**PSMB5 (Proteasome subunit beta) in Chlorocebus sabaeus**

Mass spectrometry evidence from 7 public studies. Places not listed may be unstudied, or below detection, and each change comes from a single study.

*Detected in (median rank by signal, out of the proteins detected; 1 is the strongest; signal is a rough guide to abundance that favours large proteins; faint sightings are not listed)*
- COS-7 cells; rank 570 of 7900 (1 study)
- Vero E6 cells (Chlorocebus sabaeus with Severe acute respiratory syndrome coronavirus 2); rank 540 of 2000 (6 studies, 320 to 2000)
- Vero E6 cells; rank 2100 of 6100 (1 study)